Ferrochelatase, mitochondrial (HEM15) in Saccharomyces cerevisiae

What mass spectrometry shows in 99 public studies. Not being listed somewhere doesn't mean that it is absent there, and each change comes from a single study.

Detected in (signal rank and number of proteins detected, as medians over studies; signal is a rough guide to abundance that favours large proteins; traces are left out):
- colonies — rank 590 of 2500 (1 study)
- cultured cells — rank 820 of 3000 (84 studies, middle half 600 to 940)
- meiotic cells — rank 850 of 2600 (1 study)

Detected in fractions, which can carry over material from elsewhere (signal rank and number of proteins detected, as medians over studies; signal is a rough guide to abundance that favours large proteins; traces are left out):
- cultured cells, mitochondria — rank 130 of 2600 (7 studies, 76 to 460)
- cultured cells, 1,000 g pellet — rank 310 of 3900 (1 study)
- cultured cells, nucleus — rank 300 of 3400 (2 studies, 240 to 360)
- cultured cells, 3,000 g pellet — rank 340 of 3900 (1 study)
- cultured cells, vacuoles — rank 330 of 2100 (1 study)
- cultured cells, carbonate-washed membranes — rank 450 of 2900 (1 study)
- cultured cells, ER membranes, Rtn1 immunoisolation — rank 340 of 1600 (1 study)
- cultured cells, insoluble fraction — rank 500 of 3300 (1 study)
- cultured cells, crude membranes — rank 590 of 3500 (1 study)
- cultured cells, 6,000 g pellet — rank 770 of 4000 (1 study)

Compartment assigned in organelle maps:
- mitochondrion — yeast cells

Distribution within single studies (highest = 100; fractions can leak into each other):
- fractions of cultured cells: ER membranes, Rtn1 immunoisolation 100, carbonate-washed membranes 45, crude membranes 37, whole 24
- fractions of cultured cells: 3,000 g pellet 100, 1,000 g pellet 92, 6,000 g pellet 26, 12,000 g pellet 1

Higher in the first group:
- exponentially growing Saccharomyces cerevisiae W303 cells in YEPD medium at 25 °C; ubc4 deletion vs wild type: 1.3x (n=3)
- Saccharomyces cerevisiae cells; ethanol vs glucose as carbon source, wild type: 1.7x (n=4)

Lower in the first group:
- BY4741 yeast cells; NatB catalytic subunit (naa20) knockout vs wild type, both in synthetic complete medium at 30 °C: 1.9x (n=4)
- Saccharomyces cerevisiae cells grown in synthetic complete glucose medium; ups1Δ vs wild type: 2.8x (n=4)
- mitochondria isolated from Saccharomyces cerevisiae YPH499 cells; 37 °C vs 23 °C in wild type: 1.8x (n=4)

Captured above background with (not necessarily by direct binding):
- streptavidin pull-downs from Saccharomyces cerevisiae cells overexpressing Pex3 under the TEF1 promoter, grown in YPAD with biotin; Pex3-TurboID pull-down vs control without TurboID, both with 100 µM biotin for 3 h: quantified only in Pex3-TurboID (n=3)
- streptavidin pull-downs of desthiobiotin-labeled proteins from Saccharomyces cerevisiae cells; DestniID-Odc1 proximity labeling vs empty-vector control: 2.3x (n=3)

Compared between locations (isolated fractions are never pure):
- Saccharomyces cerevisiae cells expressing Elo3 bait grown in SCD complete medium; Elo3-isolated ER membranes vs whole cell lysate: 1.4x lower (n=3)
- Saccharomyces cerevisiae cells expressing Rtn1 bait grown in SCD complete medium; Rtn1-isolated ER membranes vs whole cell lysate: 1.7x lower (n=3)